Title: Mus musculus Immunoglobulin heavy variable 1-47 (Ighv1-47) [A0A075B5V8]

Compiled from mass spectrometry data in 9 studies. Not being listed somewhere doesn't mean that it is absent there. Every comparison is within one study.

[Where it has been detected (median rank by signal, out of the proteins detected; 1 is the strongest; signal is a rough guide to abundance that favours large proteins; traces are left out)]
afferent mesenteric lymph; #140 of 330 (1 study)
blood plasma; #270 of 1000 (4 studies, 170 to 400)
efferent mesenteric lymph; #190 of 350 (1 study)
cerebrospinal fluid; #980 of 2200 (1 study)
small intestine epithelium; #2600 of 4900 (1 study)
intestine; #2600 of 4500 (1 study)
pancreas; #5000 of 7900 (1 study)

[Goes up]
12 days after Trypanosoma brucei brucei infection vs before infection, in haptoglobin-knockout mice — blood plasma of haptoglobin-knockout mice — 9.7x (n=3)